Mitochondrial peptide methionine sulfoxide reductase (Msra), Mus musculus [Q9D6Y7] (entries 1 to 177 of 354)

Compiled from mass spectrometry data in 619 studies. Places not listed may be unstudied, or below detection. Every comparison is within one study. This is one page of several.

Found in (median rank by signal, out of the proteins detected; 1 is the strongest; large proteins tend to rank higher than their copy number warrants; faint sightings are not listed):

- kidney tubules; rank 280 of 6100 (2 studies, 220 to 340)
- kidney; rank 340 of 4800 (28 studies, middle half 270 to 500)
- bone marrow neutrophils; rank 310 of 3700 (4 studies, 210 to 340)
- lung neutrophils; rank 350 of 4000 (2 studies, 180 to 520)
- subcutaneous adipose tissue; rank 460 of 6200 (2 studies, 360 to 570)
- visceral adipose tissue; rank 500 of 6300 (2 studies, 310 to 680)
- kidney cortex; rank 260 of 1700 (2 studies, 240 to 280)
- bone marrow inflammatory monocytes; rank 530 of 6700 (1 study)
- liver; rank 440 of 4500 (96 studies, middle half 350 to 590)
- hepatocytes; rank 390 of 3600 (6 studies, 230 to 880)
- gonadal adipose tissue; rank 540 of 6400 (1 study)
- MIN6 cells; rank 650 of 8300 (1 study)
- small intestine; rank 520 of 3800 (2 studies, 370 to 680)
- left ventricle; rank 600 of 4700 (6 studies, 510 to 700)
- abscess interface (Mus musculus with Staphylococcus aureus); rank 420 of 2200 (1 study)
- right ventricle; rank 630 of 4800 (4 studies, 560 to 720)
- adipose tissue; rank 760 of 6500 (1 study)
- kidney abscess (Mus musculus with Staphylococcus aureus); rank 430 of 2100 (1 study)
- Hoxb8-derived neutrophils; rank 600 of 3900 (1 study)
- gonadal white adipocytes; rank 860 of 7600 (1 study)
- subcutaneous white adipose tissue; rank 790 of 6100 (3 studies, 550 to 1100)
- small intestine epithelium; rank 660 of 4200 (2 studies, 580 to 750)
- stomach; rank 900 of 7700 (3 studies, 840 to 1900)
- thoracic aorta; rank 940 of 7900 (1 study)
- monocytic MDSCs; rank 450 of 1900 (1 study)
- peritoneal mast cells; rank 720 of 4700 (1 study)
- brown adipose tissue; rank 700 of 4300 (11 studies, middle half 620 to 780)
- heart infarct border zone; rank 590 of 2900 (1 study)
- peritoneal macrophages; rank 900 of 6800 (1 study)
- large intestine; rank 950 of 7300 (1 study)
- Hoxb8-derived macrophages; rank 800 of 5100 (2 studies, 760 to 840)
- blood myeloid cells; rank 890 of 6000 (1 study)
- forearm bone; rank 920 of 6400 (1 study)
- bone marrow; rank 770 of 4400 (4 studies, 560 to 1100)
- jejunum; rank 860 of 5400 (3 studies, 770 to 1200)
- left atrium; rank 860 of 5300 (2 studies, 800 to 910)
- femur; rank 980 of 6200 (1 study)
- primary hepatocytes; rank 880 of 4900 (2 studies, 760 to 1000)
- pelvis; rank 1000 of 6100 (1 study)
- right atrium; rank 950 of 5500 (2 studies, 930 to 970)
- heart left ventricle; rank 690 of 2900 (7 studies, 520 to 1800)
- heart; rank 790 of 3600 (33 studies, middle half 610 to 960)
- intestine; rank 1000 of 6000 (4 studies, 460 to 2200)
- epididymal white adipose tissue; rank 960 of 4800 (5 studies, 790 to 990)
- kidney (Mus musculus with Mouse kidney parvovirus); rank 640 of 2100 (1 study)
- bone marrow pro/pre-B cells; rank 910 of 4200 (1 study)
- lineage-negative bone marrow cells; rank 890 of 4000 (1 study)
- AML cells; rank 1100 of 5600 (1 study)
- glomerulus; rank 940 of 4200 (5 studies, 430 to 2600)
- thymus; rank 1300 of 7800 (3 studies, 1000 to 1700)
- kidney glomerulus; rank 1400 of 8800 (1 study)
- pancreas; rank 1300 of 7000 (3 studies, 1300 to 1700)
- synovial fluid; rank 690 of 2000 (1 study)
- gastric epithelial cells; rank 1000 of 4400 (1 study)
- renal proximal tubule cells; rank 720 of 2000 (1 study)
- intestinal epithelial cells; rank 1400 of 7300 (1 study)
- colon crypt stem cells; rank 640 of 1600 (1 study)
- diaphragm; rank 1300 of 6100 (1 study)
- calvaria; rank 1100 of 4600 (1 study)
- alveolar macrophages; rank 1000 of 4000 (1 study)
- alveolar type 2 cells; rank 1000 of 3700 (1 study)
- midbrain; rank 1200 of 5100 (1 study)
- hematopoietic progenitor cells; rank 1400 of 6600 (1 study)
- soleus muscle; rank 1200 of 4500 (6 studies, 890 to 1300)
- cultured microglia; rank 1500 of 7000 (1 study)
- bone marrow-derived macrophages; rank 1300 of 5600 (10 studies, middle half 1100 to 1600)
- bronchoalveolar lavage fluid; rank 760 of 1900 (2 studies, 620 to 910)
- muscle-tendon junction; rank 1000 of 3400 (1 study)
- lens fiber cells; rank 860 of 2300 (1 study)
- preosteoclasts; rank 1300 of 5600 (1 study)
- saliva; rank 940 of 2700 (1 study)
- bone marrow monocytes; rank 1200 of 4100 (1 study)
- nucleus pulposus; rank 1200 of 4300 (1 study)
- cecum; rank 1200 of 4200 (1 study)
- liver-recruited macrophages; rank 1300 of 4600 (1 study)
- peritoneal exudate cells; rank 1300 of 4700 (1 study)
- aorta; rank 1100 of 3600 (5 studies, 710 to 1600)
- cortical cultures (Mus musculus with Human alphaherpesvirus 1); rank 1200 of 4100 (1 study)
- colon absorptive progenitor cells; rank 780 of 1600 (1 study)
- Paneth cells (Mus musculus with Salmonella enterica); rank 1300 of 4600 (1 study)
- splenic red pulp macrophages; rank 1600 of 6400 (1 study)
- cardiomyocytes; rank 860 of 1800 (3 studies, 640 to 1000)
- natural killer cells; rank 1400 of 4600 (2 studies, 1300 to 1500)
- B cells; rank 1600 of 6000 (3 studies, 1600 to 3200)
- intestinal organoids; rank 1400 of 4600 (3 studies, 1200 to 2200)
- macrophages; rank 1500 of 5500 (2 studies, 820 to 2300)
- spleen B cells; rank 1600 of 5900 (2 studies, 1300 to 1900)
- γδT17 cells; rank 1600 of 6100 (1 study)
- spinal cord; rank 1500 of 5300 (2 studies)
- spleen T cells; rank 1200 of 3300 (1 study)
- cardiac outflow tract; rank 1700 of 6200 (1 study)
- leukemia stem cells; rank 1700 of 6100 (2 studies, 910 to 2400)
- cortical cultures; rank 1400 of 4200 (1 study)
- skeletal muscle; rank 1300 of 3600 (11 studies, middle half 1100 to 1700)
- urine; rank 790 of 1300 (2 studies, 440 to 1100)
- Paneth cells; rank 1500 of 4600 (1 study)
- spleen; rank 1900 of 7000 (10 studies, middle half 1600 to 2200)
- marginal zone B cells; rank 1500 of 4900 (1 study)
- tendon; rank 1300 of 3600 (1 study)
- splenic marginal zone B cells; rank 1600 of 4900 (1 study)
- germinal vesicle oocytes; rank 1400 of 3800 (2 studies, 1100 to 1700)
- hematopoietic stem cells; rank 870 of 1500 (3 studies, 640 to 1500)
- preMegE bone marrow progenitors; rank 1500 of 4200 (1 study)
- gastrocnemius muscle; rank 1300 of 3100 (6 studies, 950 to 1700)
- spinal cord neural stem cells; rank 1700 of 5400 (1 study)
- sperm; rank 1500 of 4200 (3 studies, 1500 to 1700)
- LSK hematopoietic stem and progenitor cells; rank 910 of 1500 (1 study)
- glomeruli; rank 2300 of 9700 (1 study)
- rectus femoris muscle; rank 1200 of 2700 (1 study)
- lung; rank 1800 of 5800 (17 studies, middle half 1400 to 2300)
- RAW264.7 cells; rank 1700 of 5300 (3 studies, 670 to 3700)
- naive CD4+ T cells; rank 1500 of 3800 (3 studies, 1200 to 1700)
- colon; rank 1500 of 3700 (10 studies, middle half 1300 to 2000)
- blood progenitor cells; rank 2200 of 8300 (1 study)
- full-grown oocytes; rank 1400 of 3400 (1 study)
- late 2-cell embryo; rank 1800 of 5200 (2 studies, 1500 to 2100)
- neural retina; rank 1900 of 6200 (2 studies, 1800 to 2100)
- tibialis anterior muscle; rank 1100 of 2000 (3 studies, 900 to 1300)
- IMG microglial cells; rank 2200 of 7700 (2 studies, 2000 to 2400)
- muscle; rank 1500 of 3500 (2 studies, 820 to 2100)
- skeletal muscle fibers; rank 1000 of 1700 (2 studies, 960 to 1100)
- immortalized bone marrow-derived macrophages; rank 1700 of 4800 (4 studies, 1400 to 2300)
- ovary; rank 2100 of 6900 (2 studies, 2000 to 2100)
- activated B cells; rank 2200 of 7800 (2 studies, 2100 to 2300)
- T cells; rank 2000 of 6100 (3 studies, 2000 to 4200)
- Hoxb8-FL cells; rank 1300 of 2600 (1 study)
- colon epithelial cells; rank 1900 of 5800 (4 studies, 1900 to 2200)
- colon enterocytes; rank 1000 of 1500 (1 study)
- CD4+ T cells; rank 2200 of 7100 (7 studies, 1600 to 4100)
- CD8+ T cells; rank 2200 of 6700 (11 studies, middle half 1800 to 2600)
- activated CD4+ T cells; rank 1800 of 4600 (2 studies, 1400 to 2200)
- cerebellum; rank 1800 of 4500 (10 studies, middle half 1400 to 2600)
- reprogrammed hepatocytes; rank 1600 of 3800 (1 study)
- pluripotent stem cells; rank 2200 of 7000 (1 study)
- colon (Mus musculus with Citrobacter rodentium); rank 1800 of 4700 (1 study)
- blood basophils; rank 1600 of 3700 (1 study)
- dorsal root ganglion macrophages; rank 1200 of 1900 (1 study)
- prostate; rank 1500 of 3100 (2 studies, 1300 to 1700)
- sciatic nerve; rank 2200 of 6400 (5 studies, 1200 to 2600)
- preCFU-E bone marrow progenitors; rank 1800 of 4400 (1 study)
- late 1-cell embryo; rank 2000 of 5200 (2 studies, 1800 to 2200)
- mast cells; rank 2200 of 6600 (1 study)
- embryonic cerebral cortex; rank 2200 of 6200 (2 studies, 880 to 3500)
- submandibular gland; rank 1700 of 3900 (1 study)
- quadriceps muscle; rank 1600 of 3100 (3 studies, 970 to 1700)
- MII oocytes; rank 2000 of 5200 (3 studies, 1500 to 2100)
- proximal colon; rank 2200 of 5900 (1 study)
- lens; rank 1600 of 3100 (2 studies, 1200 to 2000)
- thalamus; rank 2700 of 8800 (1 study)
- colon epithelium (Mus musculus with Citrobacter rodentium); rank 2300 of 6300 (1 study)
- sublingual gland; rank 1800 of 3900 (1 study)
- intestinal crypts; rank 1800 of 3800 (2 studies, 1300 to 2200)
- mesangial cells; rank 1700 of 3500 (1 study)
- cerebrospinal fluid; rank 1200 of 1800 (1 study)
- hypothalamus; rank 2300 of 6200 (6 studies, 1800 to 3800)
- 8-cell embryo; rank 1800 of 3900 (2 studies, 1500 to 2200)
- ileum; rank 2300 of 6100 (1 study)
- nucleus accumbens; rank 2200 of 5400 (1 study)
- T-cell blasts; rank 1900 of 4100 (1 study)
- cerebral cortex; rank 2100 of 5000 (11 studies, middle half 1700 to 2600)
- podocytes; rank 2200 of 5500 (2 studies, 1700 to 2800)
- pancreatic islets; rank 2500 of 7200 (4 studies, 1700 to 3300)
- retina; rank 2100 of 4600 (8 studies, middle half 1400 to 2300)
- cortical thymic epithelial cells; rank 1700 of 2900 (1 study)
- bone marrow-derived dendritic cells; rank 1700 of 2900 (2 studies, 1600 to 1700)
- somites; rank 2700 of 7500 (1 study)
- brain; rank 2400 of 5800 (35 studies, middle half 1800 to 2600)
- neuroblastoma tumor; rank 2800 of 8200 (2 studies, 1900 to 3700)
- naive CD8+ T cells; rank 2100 of 4700 (2 studies, 2000 to 2200)
- microglia; rank 2400 of 6100 (8 studies, middle half 2300 to 2500)
- bone marrow-derived macrophages (Mus musculus with Mycobacterium avium); rank 1500 of 2100 (1 study)
- aortic root; rank 1600 of 2400 (1 study)
- peripheral nerve; rank 1700 of 2900 (1 study)
- anterior presomitic mesoderm; rank 2800 of 7500 (1 study)
- spinal cord macrophages; rank 2900 of 8400 (1 study)
- oocytes; rank 2000 of 3700 (3 studies, 1400 to 3900)
- bone marrow-derived dendritic cells (Mus musculus with Murine coronavirus); rank 1600 of 2600 (1 study)